Os01g0271400, ATP-dependent Clp protease proteolytic subunit in Oryza sativa

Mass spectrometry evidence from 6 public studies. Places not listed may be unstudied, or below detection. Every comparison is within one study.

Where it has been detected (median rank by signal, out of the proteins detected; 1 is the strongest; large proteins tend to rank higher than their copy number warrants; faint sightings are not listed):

- seedling — no. 1700 of 4200 (1 study)
- shoot — no. 2000 of 4300 (1 study)
- shoot (Oryza sativa with Rhizoctonia solani) — no. 2000 of 4300 (1 study)
- leaf — no. 3100 of 7700 (4 studies, 1500 to 4300)